dhx58 (RNA helicase), Danio rerio [F1QUY3]

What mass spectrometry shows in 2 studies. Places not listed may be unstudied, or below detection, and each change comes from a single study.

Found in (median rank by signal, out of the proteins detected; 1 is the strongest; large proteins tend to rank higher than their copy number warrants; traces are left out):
- sperm — #1000 of 4700 (1 study)

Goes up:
- day 14 (stationary phase) vs day 8 (exponential phase), in zebrafish PAC2 embryonic cell line cultured cells: 3.8-fold (n=4)
- day 28 (late stationary phase) vs day 4 (early exponential phase), in zebrafish PAC2 embryonic cell line cultured cells: quantified only in day 28 (n=3)